Title: Sus scrofa Family with sequence similarity 114 member A1 (FAM114A1)

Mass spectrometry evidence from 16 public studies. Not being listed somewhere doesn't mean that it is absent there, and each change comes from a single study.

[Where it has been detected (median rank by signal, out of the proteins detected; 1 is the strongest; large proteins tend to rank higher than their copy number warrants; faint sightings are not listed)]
- longissimus dorsi muscle	rank 570 of 5100 (1 study)
- endometrium	rank 1400 of 5100 (1 study)
- left atrium	rank 1500 of 5200 (1 study)
- right atrium	rank 1600 of 5200 (1 study)
- pancreas	rank 1900 of 6500 (2 studies, 1900 to 2000)
- pituitary gland	rank 2000 of 6400 (1 study)
- ileum	rank 1400 of 3300 (1 study)
- airway leukocytes	rank 1200 of 2400 (1 study)
- stomach fundus	rank 1200 of 2400 (1 study)
- liver	rank 2000 of 5600 (1 study)
- kidney	rank 1900 of 3300 (1 study)
- right ventricle	rank 2400 of 5000 (1 study)
- left ventricle	rank 2400 of 5000 (1 study)
- pancreatic ductal organoids	rank 3100 of 8300 (1 study)
- lung	rank 2400 of 4600 (1 study)
- lung	rank 3000 of 6100 (1 study)
- cerebral cortex	rank 2700 of 4600 (1 study)
- caudate nucleus	rank 3300 of 5100 (1 study)
- anterior pituitary cells	rank 3900 of 6400 (1 study)

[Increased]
- skeletal muscle (tibialis cranialis) of 3.5-month-old pigs; Duchenne muscular dystrophy model (DMD exon 52 deletion) vs wild type: 1.5-fold (n=3)